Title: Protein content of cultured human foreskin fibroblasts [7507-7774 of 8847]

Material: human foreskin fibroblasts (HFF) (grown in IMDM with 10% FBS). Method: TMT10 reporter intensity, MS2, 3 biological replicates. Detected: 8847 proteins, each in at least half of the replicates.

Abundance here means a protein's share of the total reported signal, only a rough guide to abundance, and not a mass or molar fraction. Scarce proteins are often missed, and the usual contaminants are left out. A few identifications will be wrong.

symbol	protein id	share (ppm)
ZFYVE26	Q68DK2	6.9
BAHD1	Q8TBE0	6.9
ICAM3	P32942	6.9
ZNF761	Q86XN6	6.9
ZNF654	Q8IZM8	6.9
SLC7A11	Q9UPY5	6.9
IPPK	Q9H8X2	6.9
HACE1	Q8IYU2	6.9
NFYB	P25208	6.9
FOXJ3	Q9UPW0	6.9
TUSC2	O75896	6.9
FBXL2	Q9UKC9	6.9
RWDD4	Q6NW29	6.8
PABIR1	Q96E09	6.8
AP1AR	Q63HQ0	6.8
GDAP1L1	Q96MZ0	6.8
KXD1	Q9BQD3	6.8
EFNB2	P52799	6.8
SLC25A23	Q9BV35	6.8
CENPQ	Q7L2Z9	6.8
USP1	O94782	6.8
STX1B	P61266	6.8
C2CD4C	Q8TF44	6.8
C8orf82	Q6P1X6	6.8
UBALD1	Q8TB05	6.8
PDGFRA	P16234	6.8
B4GALT7	Q9UBV7	6.8
HPD	P32754	6.8
TSPYL2	Q9H2G4	6.8
CEP68	Q76N32	6.8
CIB1	Q99828	6.7
MRPL33	O75394	6.7
PFKFB2	O60825	6.7
UGT3A2	Q3SY77	6.7
SARDH	Q9UL12	6.7
GPR180	Q86V85	6.7
SHFL	Q9NUL5	6.7
LIX1L	Q8IVB5	6.7
PYROXD1	Q8WU10	6.7
CNNM2	Q9H8M5	6.6
R3HDM2	Q9Y2K5	6.6
ROMO1	P60602	6.6
ZNF260	Q3ZCT1	6.6
IL17RA	Q96F46	6.6
COX20	Q5RI15	6.6
SNX11	Q9Y5W9	6.6
INPP1	P49441	6.6
UBA7	P41226	6.6
ALPK2	Q86TB3	6.6
PDE3B	Q13370	6.6
NDEL1	Q9GZM8	6.6
STRADA	Q7RTN6	6.6
MRPS21	P82921	6.6
KIAA0930	Q6ICG6	6.6
TIPIN	Q9BVW5	6.6
PDP2	Q9P2J9	6.5
RNF41	Q9H4P4	6.5
TBC1D31	Q96DN5	6.5
USP43	Q70EL4	6.5
TSKU	Q8WUA8	6.5
STARD4	Q96DR4	6.5
KPTN	Q9Y664	6.5
COCH	O43405	6.5
ATP6V0A4	Q9HBG4	6.5
CCDC28A	Q8IWP9	6.5
FOXN3	O00409	6.5
AKR1C3/AKR1C4	P42330	6.5
ZNF408	Q9H9D4	6.5
ADAMTS2	O95450	6.5
ERRFI1	Q9UJM3	6.5
MTUS2	Q5JR59	6.5
ARL13B	Q3SXY8	6.5
ACOT11	Q8WXI4	6.5
FANCB	Q8NB91	6.4
SMYD4	Q8IYR2	6.4
TYK2	P29597	6.4
KIF18A	Q8NI77	6.4
TNIP2	Q8NFZ5	6.4
DTD2	Q96FN9	6.4
PSMC3IP	Q9P2W1	6.4
TAF8	Q7Z7C8	6.4
ATG4A	Q8WYN0	6.4
SFXN2	Q96NB2	6.4
RUNX1T1	Q06455	6.4
BRWD3	Q6RI45	6.4
WDR54	Q9H977	6.4
MIER2	Q8N344	6.4
ZNF691	Q5VV52	6.4
ERICH5	Q6P6B1	6.3
FAM135A	Q9P2D6	6.3
FEM1B	Q9UK73	6.3
TNK1	Q13470	6.3
KLF13	Q9Y2Y9	6.3
NPRL2	Q8WTW4	6.3
CCDC127	Q96BQ5	6.3
POMGNT1	Q8WZA1	6.3
MOCS1	Q9NZB8	6.3
PTPN18	Q99952	6.3
EME1	Q96AY2	6.3
AASDH	Q4L235	6.3
ZNF141	Q15928	6.3
MLF1	P58340	6.3
SLC27A3	Q5K4L6	6.3
RBM4B	Q9BQ04	6.3
WWP1	Q9H0M0	6.2
RAB3IP	Q96QF0	6.2
BTBD10	Q9BSF8	6.2
SLAIN1	Q8ND83	6.2
DERL2	Q9GZP9	6.2
ALKBH6	Q3KRA9	6.2
CDIN1	Q9Y2V0	6.2
GPBP1L1	Q9HC44	6.2
POLR3G	O15318	6.2
MFSD12	Q6NUT3	6.2
ABCB6	Q9NP58	6.2
ZNF286A	Q9HBT8	6.2
FAM83F	Q8NEG4	6.2
THAP4	Q8WY91	6.2
NHLRC3	Q5JS37	6.2
UMAD1	C9J7I0	6.2
ATG101	Q9BSB4	6.1
PEX26	Q7Z412	6.1
PRR15	Q8IV56	6.1
LATS2	Q9NRM7	6.1
FCGRT	P55899	6.1
FAR2	Q96K12	6.1
PISD	Q9UG56	6.1
NR2C1	P13056	6.1
MED9	Q9NWA0	6.1
TIMM29	Q9BSF4	6.1
PIGB	Q92521	6.1
BRD9	Q9H8M2	6.1
SEPSECS	Q9HD40	6.1
SDHAF3	Q9NRP4	6.1
IFT88	Q13099	6.1
SERPINA3	P01011	6.1
CHN1	P15882	6.1
CEP95	Q96GE4	6.1
STEAP2	Q8NFT2	6.1
RTN4	F8W914	6.1
FBXW2	Q9UKT8	6
TFEB	P19484	6
LPL	P06858	6
ANKRD54	Q6NXT1	6
PRKCQ	Q04759	6
ARHGAP8	P85298	6
CGRRF1	Q99675	6
TET1	Q8NFU7	6
FBLN5	Q9UBX5	6
BCL7A	Q4VC05	6
MKNK1	Q9BUB5	6
GRB10	Q13322	6
SLC12A6	Q9UHW9	6
RNF168	Q8IYW5	6
TMCC1	O94876	5.9
ARHGEF28	Q8N1W1	5.9
MARK1	Q9P0L2	5.9
CLDND1	D6RAZ7	5.9
SPATA20	Q8TB22	5.9
EXO1	Q9UQ84	5.9
GYPC	P04921	5.9
CIAO2B	Q9Y3D0	5.9
PLCB1	Q9NQ66	5.9
KAT6B	Q8WYB5	5.9
DAPK2	Q9UIK4	5.9
SLC38A5	Q8WUX1	5.9
TTLL4	Q14679	5.9
SUPT3H	O75486	5.9
LZTS3	O60299	5.9
FBXL3	Q9UKT7	5.9
CDK8	P49336	5.9
TLE5	Q08117	5.9
CEP63	Q96MT8	5.9
LBH	Q53QV2	5.9
SEZ6L2	Q6UXD5	5.9
KAT5	Q92993	5.9
CSGALNACT2	Q8N6G5	5.9
MON1B	Q7L1V2	5.9
KIAA1958	Q8N8K9	5.9
MLX	Q9UH92	5.9
ACADL	P28330	5.9
TGFB1	P01137	5.9
USP44	Q9H0E7	5.9
RAB15	P59190	5.8
INO80C	Q6PI98	5.8
CACNB3	P54284	5.8
PDPN	Q86YL7	5.8
PPTC7	Q8NI37	5.8
RNASEH1	O60930	5.8
RP9	Q8TA86	5.8
RBM46	Q8TBY0	5.8
RANBP17	Q9H2T7	5.8
MED31	Q9Y3C7	5.8
KLF16	Q9BXK1	5.8
TCEAL8	Q8IYN2	5.8
HIPK1/HIPK2	Q86Z02	5.8
SPIN4	Q56A73	5.8
FIRRM	Q9NSG2	5.8
FBXO4	Q9UKT5	5.7
ZCCHC7	Q8N3Z6	5.7
DEPDC7	Q96QD5	5.7
HUS1	O60921	5.7
MARVELD3	Q96A59	5.7
UPF3A	Q9H1J1	5.7
GET1	O00258	5.7
SOD3	P08294	5.7
CEP83	Q9Y592	5.7
CTSH	P09668	5.7
RFXAP	O00287	5.7
KDM8	Q8N371	5.6
SNAPC5	O75971	5.6
PAMR1	Q6UXH9	5.6
SOX3	P41225	5.6
DMWD	Q09019	5.6
ATP8B2	P98198	5.6
DHRS11	Q6UWP2	5.6
ENDOU	P21128	5.6
LYSMD2	Q8IV50	5.6
AEBP1	Q8IUX7	5.6
TRAF5	O00463	5.6
AP4S1	Q9Y587	5.6
NFATC1	O95644	5.6
SMPD2	O60906	5.6
AMER1	Q5JTC6	5.6
PGK2	P07205	5.6
TRMT10A	Q8TBZ6	5.6
COQ3	Q9NZJ6	5.6
GPATCH2	Q9NW75	5.5
ZNF701	Q9NV72	5.5
ZFP64	Q9NTW7	5.5
TSC22D3	Q99576	5.5
UBXN2B	Q14CS0	5.5
CUEDC1	Q9NWM3	5.5
TMEM168	Q9H0V1	5.5
USF2	Q15853	5.5
SETD1B	Q9UPS6	5.5
NAPB	Q9H115	5.5
ILDR2	Q71H61	5.5
CMTM3	Q96MX0	5.5
UQCC4	Q4G0I0	5.5
C15orf39	Q6ZRI6	5.5
TRPC4	Q9UBN4	5.5
GTPBP8	Q8N3Z3	5.5
CHCHD1	Q96BP2	5.5
IFT52	Q9Y366	5.5
CRIPT	Q9P021	5.5
SFXN4	Q6P4A7	5.5
GLMP	Q8WWB7	5.5
GZF1	Q9H116	5.4
TARBP1	Q13395	5.4
P2RX4	Q99571	5.4
SFMBT1	Q9UHJ3	5.4
PNPLA2	Q96AD5	5.4
ETAA1	Q9NY74	5.4
ZNF618	Q5T7W0	5.4
CD40	P25942	5.4
HSPBAP1	Q96EW2	5.4
TTC14	Q96N46	5.4
SYT7	O43581	5.4
PPDPF	Q9H3Y8	5.4
MFSD5	Q6N075	5.4
ZNF146	Q15072	5.4
MIPOL1	Q8TD10	5.4
ZNF24	P17028	5.4
UBE2E1	P51965	5.4
ARHGEF26	Q96DR7	5.4
PCDHB5	Q9Y5E4	5.4
ADAT1	Q9BUB4	5.4